## DPY30 Dpy-30 histone methyltransferase complex regulatory subunit, Sus scrofa [F2Z5F7]

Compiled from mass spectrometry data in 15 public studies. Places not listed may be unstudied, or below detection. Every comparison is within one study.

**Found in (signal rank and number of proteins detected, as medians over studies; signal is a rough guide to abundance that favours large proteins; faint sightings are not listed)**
• pancreas  no. 810 of 6000 (1 study)
• lung  no. 860 of 2800 (2 studies, 620 to 1100)
• sperm  no. 730 of 1800 (1 study)
• left ventricle  no. 1300 of 5000 (1 study)
• right atrium  no. 1500 of 5200 (1 study)
• right ventricle  no. 1600 of 5000 (1 study)
• liver  no. 1800 of 5600 (1 study)
• peripheral blood mononuclear cells  no. 1300 of 2800 (1 study)
• left atrium  no. 1800 of 5200 (1 study)
• heart left ventricle  no. 1400 of 3500 (1 study)
• pancreatic ductal organoids  no. 2200 of 8300 (1 study)
• lung lower lobe  no. 1600 of 3200 (1 study)
• lung  no. 1400 of 2400 (1 study)
• airway leukocytes  no. 1700 of 2400 (1 study)
• lung upper lobe  no. 1900 of 2900 (1 study)
• distal colon  no. 2000 of 3200 (1 study)
• cerebral cortex  no. 2500 of 4600 (1 study)
• longissimus dorsi muscle  no. 2900 of 5100 (1 study)
• endometrium  no. 3100 of 5100 (1 study)